== Parvb Parvin, beta, Rattus norvegicus [D3ZKG5] ==

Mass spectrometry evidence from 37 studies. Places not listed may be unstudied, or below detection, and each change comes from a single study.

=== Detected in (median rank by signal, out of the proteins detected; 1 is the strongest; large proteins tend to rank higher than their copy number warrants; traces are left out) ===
INS-1E cells	rank 1400 of 10000 (1 study)
heart left ventricle	rank 830 of 3300 (4 studies, 620 to 1300)
left ventricle	rank 1200 of 5400 (1 study)
right ventricle	rank 1200 of 5300 (1 study)
heart	rank 1200 of 4200 (9 studies, middle half 1100 to 1400)
right atrium	rank 1500 of 5700 (1 study)
glomerulus	rank 1700 of 6200 (1 study)
left atrium	rank 1700 of 5600 (1 study)
cardiomyocytes	rank 1500 of 4200 (2 studies, 690 to 2300)
lung	rank 2400 of 7600 (2 studies, 2400 to 2500)
PC12 cells	rank 1800 of 3900 (1 study)
cardiomyocyte-neuron co-culture	rank 1500 of 2500 (1 study)
NR8383 cells	rank 2400 of 6000 (1 study)
cardiac fibroblasts	rank 1800 of 2800 (1 study)
kidney tubules	rank 2700 of 5900 (1 study)
kidney	rank 3200 of 7600 (2 studies, 1800 to 4500)
cultured neuronal cells	rank 2900 of 6300 (1 study)
primitive heart tube	rank 3100 of 7100 (1 study)
hippocampus	rank 3600 of 8000 (3 studies, 1200 to 3700)
heart primordium	rank 3800 of 7200 (1 study)
medial amygdala	rank 3100 of 4500 (1 study)
neurointermediate lobe of pituitary	rank 3900 of 7000 (1 study)
frontal cortex	rank 3800 of 6700 (1 study)
liver	rank 3500 of 5600 (2 studies, 2800 to 4200)

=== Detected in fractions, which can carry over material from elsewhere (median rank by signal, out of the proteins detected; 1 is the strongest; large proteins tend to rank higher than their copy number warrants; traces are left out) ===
INS-1E cells, cytoplasm	rank 1000 of 6800 (1 study)

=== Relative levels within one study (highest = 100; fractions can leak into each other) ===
fractions of INS-1E cells: cytoplasm 100, whole 63, nucleus 13, membranes 13

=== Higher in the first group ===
7-day myotubes vs undifferentiated myoblasts, in membrane-enriched fraction of rat L6 myoblast cell line differentiated into myotubes: 1.5-fold (n=3)

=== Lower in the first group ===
thapsigargin 200 nM (16 h) vs untreated, in rat INS-1E insulinoma cells: 1.6-fold (n=2)
thapsigargin 200 nM (24 h) vs untreated, in rat INS-1E insulinoma cells: 1.6-fold (n=2)
Tbx18 transduction vs GFP transduction, in neonatal rat ventricular myocytes in culture: 1.7-fold (n=5)

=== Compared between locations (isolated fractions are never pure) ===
cardiac fibroblasts vs cardiomyocytes, in Rattus norvegicus: 6-fold lower (n=3)
defect callus with scaffold vs contralateral bone, diabetic rats, 21 days, in femoral bone tissue of rats: 2-fold lower (n=4)
membrane fraction vs total lysate, in Rattus norvegicus INS-1E cells: 5.8-fold lower (n=3)
nucleus vs total lysate, in Rattus norvegicus INS-1E cells: 4.9-fold lower (n=3)
tubules vs glomeruli, after ex vivo perifusion, in Rattus norvegicus: 2.9-fold lower (n=3)
left atrium vs left ventricle, in heart tissue of rats: 1.9-fold lower (n=3)
lung vs kidney, in Rattus norvegicus: 6.5-fold higher (n=4)
right atrium vs right ventricle, in heart tissue of rats: 1.6-fold lower (n=3)